Hordeum vulgare A0A287GK38 – Uncharacterized protein

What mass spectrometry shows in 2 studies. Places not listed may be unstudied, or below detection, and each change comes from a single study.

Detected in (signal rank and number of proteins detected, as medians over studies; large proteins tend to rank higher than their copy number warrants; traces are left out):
root [#460 of 1900 (1 study)]
root tip [#700 of 3900 (1 study)]
shoot [#640 of 1800 (1 study)]

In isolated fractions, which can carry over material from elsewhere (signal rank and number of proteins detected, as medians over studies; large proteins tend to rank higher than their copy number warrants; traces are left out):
root tip, chromosome-depleted fraction [#410 of 4200 (1 study)]
root tip, chromosomes [#640 of 3400 (1 study)]